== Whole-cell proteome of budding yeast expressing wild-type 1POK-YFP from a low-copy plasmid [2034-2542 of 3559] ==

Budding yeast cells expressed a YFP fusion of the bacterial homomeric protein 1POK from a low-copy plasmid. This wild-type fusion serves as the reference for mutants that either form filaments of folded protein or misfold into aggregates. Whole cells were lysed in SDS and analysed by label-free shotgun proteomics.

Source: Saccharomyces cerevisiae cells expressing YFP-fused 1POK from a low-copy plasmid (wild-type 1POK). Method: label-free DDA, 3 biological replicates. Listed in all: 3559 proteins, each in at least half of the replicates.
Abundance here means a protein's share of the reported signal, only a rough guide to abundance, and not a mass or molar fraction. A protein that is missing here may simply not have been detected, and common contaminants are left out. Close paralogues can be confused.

rank	gene	abundance (ppm)
2034	TOA1	53
2035	FAU1	52
2036	MRPL35	52
2037	BDF1	52
2038	GAL83	52
2039	NUF2	52
2040	LYS20	52
2041	RNT1	52
2042	SPC110	52
2043	KAE1	52
2044	TRZ1	52
2045	SKT5	52
2046	SCH9	52
2047	VAN1	52
2048	PIH1	52
2049	TFC1	52
2050	CDC31	52
2051	VAR1	52
2052	PEX1	51
2053	FMC1	51
2054	ORC5	51
2055	RRP14	51
2056	ALG9	51
2057	NMD2	51
2058	ATP12	51
2059	SRB4	51
2060	CKB2	51
2061	PIK1	51
2062	ASK10	51
2063	SRB7	51
2064	GTB1	51
2065	BUD3	51
2066	BEM3	51
2067	TIM10	51
2068	MAK16	51
2069	MRPL24	51
2070	FET5	51
2071	YER152C	51
2072	RIM2	51
2073	VMA9	51
2074	BET1	51
2075	SDT1	50
2076	AIM10	50
2077	ECM14	50
2078	PBN1	50
2079	RER1	50
2080	OSW7	50
2081	SBH1	50
2082	RNH70	50
2083	DIG1	50
2084	SSH1	50
2085	RPP1	50
2086	RRF1	50
2087	TDA1	50
2088	RIM11	50
2089	PSY4	50
2090	UBX2	50
2091	FET3	50
2092	DPB2	50
2093	BUD6	50
2094	UTP25	50
2095	COX9	50
2096	PRP21	50
2097	MPM1	50
2098	SMB1	49
2099	POP2	49
2100	DRS2	49
2101	TOM7	49
2102	SCC4	49
2103	SPT7	49
2104	RIO1	49
2105	DOS2	49
2106	APL1	49
2107	HSU1	49
2108	FDC1	49
2109	RTC5	49
2110	SED5	49
2111	GGA1	49
2112	KCS1	49
2113	TYR1	49
2114	ATP18	49
2115	FMP10	49
2116	GND2	49
2117	YSH1	49
2118	YMR310C	49
2119	ABZ1	48
2120	GCD10	48
2121	RSM19	48
2122	YGP1	48
2123	FUS3	48
2124	YCG1	48
2125	COQ8	48
2126	VID30	48
2127	FBP26	48
2128	TOM5	48
2129	DCS2	48
2130	MED1	48
2131	CTF4	48
2132	PPH3	48
2133	OSH3	48
2134	MED11	48
2135	AIM29	48
2136	INO1	48
2137	ARE2	48
2138	TUB4	48
2139	SOL4	48
2140	VTC5	48
2141	PIB2	48
2142	HAL5	48
2143	EMP70	48
2144	BNI1	48
2145	RHO2	47
2146	ICP55	47
2147	YHR045W	47
2148	CAF130	47
2149	MDV1	47
2150	SIP5	47
2151	SGN1	47
2152	BUD32	47
2153	NGL2	47
2154	TRS120	47
2155	SRC1	47
2156	YNL193W	47
2157	YLR118C	47
2158	YCS4	47
2159	RIM20	47
2160	SSA3	47
2161	SCS7	47
2162	PGD1	47
2163	RPL24B	47
2164	NBP2	47
2165	EXP1	47
2166	SMD2	47
2167	YPL067C	47
2168	CLP1	46
2169	DUO1	46
2170	BUD17	46
2171	NRK1	46
2172	ERJ5	46
2173	SWP1	46
2174	BYE1	46
2175	REI1	46
2176	PRP5	46
2177	YLR345W	46
2178	FIP1	46
2179	THP2	46
2180	TRL1	46
2181	CDC123	46
2182	HMG2	46
2183	IMO32	46
2184	YCR016W	46
2185	SDS3	46
2186	IRC21	46
2187	YCR043C	46
2188	ALG2	46
2189	DNF1	46
2190	POS5	46
2191	EAF3	46
2192	NTA1	46
2193	RPB9	46
2194	LSM5	46
2195	VPS9	46
2196	CAF40	46
2197	ASM4	46
2198	ALG13	45
2199	OXA1	45
2200	SYO1	45
2201	TCO89	45
2202	LEM3	45
2203	LDB7	45
2204	SMC4	45
2205	ENT4	45
2206	GPA2	45
2207	YDR248C	45
2208	PAM18	45
2209	VOA1	45
2210	NUP53	45
2211	SUA7	45
2212	52_1m3u-wt	45
2213	RKM4	45
2214	SMD3	45
2215	BEM1	45
2216	SMM1	45
2217	SIF2	45
2218	ARC19	45
2219	FMP27	45
2220	ECM25	45
2221	SOL1	45
2222	TAF10	44
2223	HLJ1	44
2224	ABZ2	44
2225	KSP1	44
2226	ALG5	44
2227	DCC1	44
2228	UBP10	44
2229	MRPS17	44
2230	RLF2	44
2231	SPE4	44
2232	QCR10	44
2233	YET3	44
2234	AST2	44
2235	RPL22B	44
2236	PSK1	44
2237	GIR2	44
2238	AVT1	44
2239	RRP17	44
2240	OTU1	44
2241	VPS45	44
2242	YER034W	44
2243	YLR225C	44
2244	WHI4	44
2245	AGP1	44
2246	PEX5	44
2247	MSN4	44
2248	SNC1	44
2249	IRR1	43
2250	FMP46	43
2251	MNL2	43
2252	SBE22	43
2253	YET1	43
2254	SEG2	43
2255	RER2	43
2256	SAM50	43
2257	SKI8	43
2258	PMT4	43
2259	TSA2	43
2260	MAM3	43
2261	CCL1	43
2262	YCH1	42
2263	TFB1	42
2264	TKL2	42
2265	PDR18	42
2266	ERG3	42
2267	YPT32	42
2268	PEA2	42
2269	FOL3	42
2270	ARF3	42
2271	UGA2	42
2272	MRPL25	42
2273	VBA4	42
2274	RTT107	42
2275	GPM3	42
2276	RSM25	42
2277	IOC2	42
2278	GCY1	42
2279	NAM9	42
2280	STF1	42
2281	POF1	42
2282	TRM7	42
2283	MRPS18	41
2284	DEG1	41
2285	ERG29	41
2286	ELP6	41
2287	RRP40	41
2288	SRN2	41
2289	TPK2	41
2290	TSR2	41
2291	SKG1	41
2292	SLM1	41
2293	SEC11	41
2294	CFT1	41
2295	ADA2	41
2296	SKI6	41
2297	YPR172W	41
2298	IOC3	41
2299	COX4	41
2300	BUD22	41
2301	SPC98	41
2302	NPR1	41
2303	IML1	41
2304	RSM27	41
2305	TAF4	41
2306	RPF1	41
2307	MIC27	41
2308	IRA1	41
2309	TFB2	41
2310	FAD1	40
2311	CDC1	40
2312	HSF1	40
2313	YML096W	40
2314	RAD52	40
2315	GAL11	40
2316	ERV1	40
2317	GRX3	40
2318	MRP7	40
2319	IMG2	40
2320	MIX23	40
2321	APT2	40
2322	ANR2	40
2323	TFC7	40
2324	SPC42	40
2325	UTP21	40
2326	YHR138C	40
2327	JSN1	39
2328	RSM26	39
2329	BUD4	39
2330	YOR238W	39
2331	EGO2	39
2332	MET3	39
2333	EXO70	39
2334	PRP40	39
2335	SDH5	39
2336	TRS23	39
2337	MTR3	39
2338	NAT3	39
2339	ATG33	39
2340	KIN3	39
2341	IMG1	39
2342	FMP40	39
2343	COA1	39
2344	NGG1	39
2345	YSC83	39
2346	RTN2	39
2347	PDC2	39
2348	PPM2	39
2349	STF2	39
2350	TRP1	39
2351	VPS28	39
2352	SCW10	39
2353	SPC72	38
2354	COQ11	38
2355	CHS3	38
2356	TIM17	38
2357	DIA4	38
2358	HSH155	38
2359	HDA2	38
2360	FKH2	38
2361	SAM37	38
2362	ECM15	38
2363	MLF3	38
2364	YNL040W	38
2365	NHP6B	38
2366	TAF1	38
2367	LSM1	38
2368	MDR1	38
2369	SKG6	38
2370	UFE1	38
2371	NUP100	38
2372	PRP19	38
2373	TAF11	38
2374	RAD2	38
2375	ERV2	38
2376	GLE2	38
2377	HDA1	38
2378	ERG4	38
2379	CDC25	38
2380	IRA2	38
2381	MRC1	38
2382	ALG12	38
2383	ESF2	38
2384	IES1	37
2385	HBN1	37
2386	KRE9	37
2387	PET191	37
2388	KOG1	37
2389	NUP1	37
2390	ARP6	37
2391	ISC1	37
2392	TFC4	37
2393	MRP21	37
2394	YPR063C	37
2395	CSN12	37
2396	VPH2	37
2397	TRS33	37
2398	RCF1	37
2399	PHO5	37
2400	HUL5	37
2401	LSO2	37
2402	FYV7	37
2403	MIC10	37
2404	MOD5	37
2405	VMA3	37
2406	YOP1	37
2407	YKL069W	37
2408	TRM2	37
2409	NRP1	37
2410	SDH8	37
2411	STE12	37
2412	HFA1	36
2413	SEA4	36
2414	ISU2	36
2415	IES5	36
2416	PDC5	36
2417	YFH1	36
2418	YLR419W	36
2419	YKL100C	36
2420	CDC8	36
2421	PHO2	36
2422	PSP1	36
2423	MED8	36
2424	ALR1	36
2425	MPE1	36
2426	GCR2	36
2427	RAM1	36
2428	UBC6	36
2429	MRPL23	36
2430	NAB2	36
2431	SET2	36
2432	STT3	36
2433	ANT1	36
2434	ORC1	36
2435	FRQ1	36
2436	SPP382	36
2437	SIW14	36
2438	UTH1	36
2439	BUR2	36
2440	NGR1	36
2441	SCO2	36
2442	YDR391C	36
2443	YOR111W	36
2444	GID8	35
2445	HSL7	35
2446	SQS1	35
2447	DIC1	35
2448	MSR1	35
2449	PTC1	35
2450	STE18	35
2451	PXP1	35
2452	POM34	35
2453	SKY1	35
2454	GTR2	35
2455	TAF7	35
2456	YGR250C	35
2457	CAK1	35
2458	BUD14	35
2459	SNF6	35
2460	GRS2	35
2461	BET2	35
2462	RSC30	35
2463	BUD16	35
2464	TAF2	35
2465	SCO1	35
2466	RPC11	35
2467	ARL3	35
2468	SEC39	35
2469	ATG19	35
2470	GDE1	35
2471	MRPL51	35
2472	THI20	35
2473	THI6	35
2474	ITT1	35
2475	RPC31	34
2476	TPK1	34
2477	PHO11	34
2478	IXR1	34
2479	RPL37B	34
2480	ACF4	34
2481	RRD2	34
2482	ECM38	34
2483	SLM4	34
2484	CYT1	34
2485	STE5	34
2486	SUS1	34
2487	SWI1	34
2488	IES4	34
2489	MOB2	34
2490	YOR296W	34
2491	LDB19	34
2492	DCD1	34
2493	FCF1	34
2494	ERG25	34
2495	PXR1	34
2496	SHQ1	34
2497	BNI4	34
2498	MPS2	34
2499	BUL1	33
2500	CAF4	33
2501	NCE102	33
2502	SMF3	33
2503	YBR197C	33
2504	NHP10	33
2505	HER1	33
2506	SPC34	33
2507	SLF1	33
2508	IKI1	33
2509	RAF1	33
2510	YPK3	33
2511	VPS54	33
2512	DNF2	33
2513	DBF2	33
2514	MLH1	33
2515	STR2	33
2516	MRPL16	33
2517	SSM4	33
2518	SGV1	33
2519	FKH1	33
2520	SFH1	33
2521	TRE1	33
2522	CDS1	33
2523	HEH2	33
2524	STP22	33
2525	CWH43	33
2526	TRM11	33
2527	YPR010C-A	33
2528	PHO4	32
2529	ATG11	32
2530	ALG1	32
2531	SAP30	32
2532	ATP20	32
2533	PTP1	32
2534	RPS31	32
2535	MXR2	32
2536	YKL063C	32
2537	TRM9	32
2538	MUK1	32
2539	PXL1	32
2540	RTT10	32
2541	MRPL49	32
2542	MRPL38	32